# FAM20C (Extracellular serine/threonine protein kinase FAM20C) in Homo sapiens [Q8IXL6]

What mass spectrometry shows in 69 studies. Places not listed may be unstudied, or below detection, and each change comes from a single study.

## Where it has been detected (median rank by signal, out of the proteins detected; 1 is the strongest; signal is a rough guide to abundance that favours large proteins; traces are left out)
blood serum [no. 270 of 450 (1 study)]
surgical drain fluid [no. 680 of 1700 (1 study)]
blood plasma [no. 530 of 840 (5 studies, 180 to 730)]
iPSC-derived macrophages [no. 1800 of 9100 (1 study)]
cerebrospinal fluid [no. 610 of 990 (10 studies, middle half 540 to 720)]
aqueous humor [no. 880 of 1500 (2 studies, 730 to 1000)]
carotid atherosclerotic plaque [no. 1700 of 4400 (1 study)]
cultured adipocytes [no. 2100 of 6000 (1 study)]
QH cells [no. 1700 of 3500 (1 study)]
monocyte-derived macrophages [no. 2500 of 5900 (3 studies, 1100 to 3800)]
craniopharyngioma [no. 2600 of 5300 (1 study)]
induced hepatocytes [no. 2800 of 5900 (1 study)]
DKFZ-BT66 cells [no. 3000 of 5700 (1 study)]
MD55A3 cells [no. 3600 of 7700 (1 study)]
PEO1 cells [no. 3300 of 6300 (1 study)]
hepatocytes [no. 3400 of 5100 (1 study)]
H4 cells [no. 3400 of 5100 (1 study)]
DKFZ-BT40 cells [no. 3700 of 5600 (1 study)]
mesenchymal stem cells [no. 4000 of 6300 (1 study)]
SUM159PT cells [no. 3900 of 5600 (1 study)]
MDA-MB-231-LM2 cells [no. 3900 of 5600 (1 study)]
kidney [no. 4200 of 6400 (1 study)]
LM2 cells [no. 4600 of 7100 (1 study)]
COR-L24 cells [no. 5000 of 8500 (1 study)]
dermal fibroblasts [no. 4700 of 7500 (2 studies, 4400 to 5100)]
microglia [no. 4700 of 7200 (1 study)]
MDA-MB-231 cells [no. 6000 of 9400 (1 study)]

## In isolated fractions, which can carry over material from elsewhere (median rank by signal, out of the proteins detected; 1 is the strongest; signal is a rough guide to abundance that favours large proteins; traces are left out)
LN-229 cells, culture medium [no. 55 of 200 (1 study)]
hTERT-RPE1 cells, culture medium [no. 150 of 540 (1 study)]
dental pulp stem cells, culture medium [no. 320 of 2300 (1 study)]
blood plasma, depleted of abundant proteins [no. 320 of 2000 (2 studies, 210 to 420)]
bone marrow mesenchymal stromal cells, culture medium [no. 340 of 1900 (1 study)]
blood serum, depleted of abundant proteins [no. 260 of 1100 (1 study)]
PANC-1 cells, culture medium [no. 310 of 1200 (1 study)]
stem cells from human exfoliated deciduous teeth, culture medium [no. 420 of 2100 (1 study)]
cerebrospinal fluid, bead-enriched fraction [no. 340 of 1300 (1 study)]
ASC52telo cells, extracellular vesicles [no. 690 of 3700 (1 study)]
iPSC-derived astrocytes, culture medium [no. 900 of 3100 (1 study)]

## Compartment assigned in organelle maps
golgi apparatus [liver, SGBS adipocytes]

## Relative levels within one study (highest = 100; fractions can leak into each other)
HCC70 cells 100, HCC1187 cells 70, HCC1937 cells 65, HCC1954 cells 64, down to HCC1569 cells 42
MDA-MB-157 cells 100, SUM149PT cells 94, HCC1419 cells 70, T47D cells 68, down to CAL-51 cells 51
fractions of MDA-MB-231 cells: large extracellular vesicles 100, small extracellular vesicles 36, motile vesicles 13, blebbisomes 7

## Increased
induced hepatocytes vs iPSCs, both control — induced hepatocytes differentiated from human iPSCs in culture vs human induced pluripotent stem cells — 1.7x (n=5)
day 8 vs day 0 of neuronal differentiation — H9 human embryonic stem cells differentiating into induced neurons by NGN2 induction — 2.1x (n=2)
day 10 vs day 0 of neuronal differentiation — H9 human embryonic stem cells differentiating into induced neurons by NGN2 induction — 2.6x (n=2)
day 12 vs day 0 of neuronal differentiation — H9 human embryonic stem cells differentiating into induced neurons by NGN2 induction — 1.4x (n=2)
day 3 of neuronal differentiation vs undifferentiated iPSCs — human KOLF2.1J iPSCs differentiated into neurons in culture — quantified only in day 3 (n=5)
day 7 of neuronal differentiation vs undifferentiated iPSCs — human KOLF2.1J iPSCs differentiated into neurons in culture — quantified only in day 7 (n=5)
day 10 of neuronal differentiation vs undifferentiated iPSCs — human KOLF2.1J iPSCs differentiated into neurons in culture — quantified only in day 10 (n=5)
day 28 of neuronal differentiation vs undifferentiated iPSCs — human KOLF2.1J iPSCs differentiated into neurons in culture — quantified only in day 28 (n=5)
day 9 of differentiation vs day 0 iPSCs — human Ff-I01 iPSCs differentiated into hepatocyte-like cells in 2D culture — 2x (n=3)
day 11 of differentiation vs day 0 iPSCs — human Ff-I01 iPSCs differentiated into hepatocyte-like cells in 2D culture — 5.5x (n=3)
day 13 of differentiation vs day 0 iPSCs — human Ff-I01 iPSCs differentiated into hepatocyte-like cells in 2D culture — 11x (n=3)
day 17 of differentiation vs day 0 iPSCs — human Ff-I01 iPSCs differentiated into hepatocyte-like cells in 2D culture — 5.3x (n=2)
day 21 of differentiation vs day 0 iPSCs — human Ff-I01 iPSCs differentiated into hepatocyte-like cells in 2D culture — 6x (n=3)
TGF-β1 (10 days) vs untreated — human MCF10A cells — 2.2x (n=2)
long-term estrogen-deprived (LTED) cells in their own estrogen-free medium vs parental cells in normal medium — human MCF7 breast cancer cells — quantified only in LTED (n=3)
tamoxifen-resistant (TAMR) cells with 4-hydroxytamoxifen vs parental cells in normal medium — human MCF7 breast cancer cells — quantified only in TAMR (n=3)
long-term estrogen deprivation vs parental regular medium — human MCF7 breast cancer cells — 13x (n=3)
wild-type COX4I1 cDNA vs empty vector — mitochondria isolated from COX4I1-knockout human MOLM-13 leukemia cells — 1.5x (n=3)
PMA-differentiated M0 macrophages vs undifferentiated THP-1 monocytes — PMA-differentiated human THP-1 macrophages vs human THP-1 cells — quantified only in M0 (n=3)

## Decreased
CHIR99021 vs untreated — concentrated conditioned medium of human bone marrow-derived multipotent stromal cells cultured in serum-free medium — 1.7x (n=4)
CHIR99021 plus IFN-gamma vs IFN-gamma alone — concentrated conditioned medium of human bone marrow-derived multipotent stromal cells cultured in serum-free medium — 1.7x (n=4)
NCGC-6782 (1 µM, 24 h) vs DMSO — human HT-1080 cells — 7.9x (n=4)
day 2 vs day 0 of neuronal differentiation — H9 human embryonic stem cells differentiating into induced neurons by NGN2 induction — 1.4x (n=2)
day 4 vs day 0 of neuronal differentiation — H9 human embryonic stem cells differentiating into induced neurons by NGN2 induction — 2x (n=2)
IFNγ (250 U/ml, 48 h) vs untreated — human MD55A3 melanoma cells — 9.6x (n=2)
palbociclib (7 days) vs DMSO — serum-free culture medium of human MDA-MB-231 breast cancer cells — 1.6x (n=3)
IFN-γ (24 h) vs no IFN-γ, both with PTP4A1 siRNA — human NCI-H1944 lung adenocarcinoma cells — 1.3x (n=3)
5 uM brequinar (24 h) vs DMSO — human PaTu-8902 pancreatic cancer cells — 1.6x (n=3)
500 nM brequinar (7 days) vs DMSO — human PaTu-8902 pancreatic cancer cells — 1.5x (n=3)
5 uM brequinar (7 days) vs DMSO — human PaTu-8902 pancreatic cancer cells — 1.9x (n=3)
MVA infection (12 h) vs mock-infected (12 h) — PMA-differentiated human THP-1 macrophages — 1.7x (n=2)
MVA infection with cytosine arabinoside (12 h) vs mock-infected (12 h) — PMA-differentiated human THP-1 macrophages — 1.8x (n=2)

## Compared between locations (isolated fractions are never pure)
late vs early endosomes, infected without amphotericin B — Homo sapiens A549 cells — 1.7x lower (n=3)
hepatic stellate cells vs hepatocytes — Homo sapiens — quantified only in Hepatocytes (n=3)
liver sinusoidal endothelial cells vs hepatocytes — Homo sapiens — quantified only in Hepatocytes (n=3)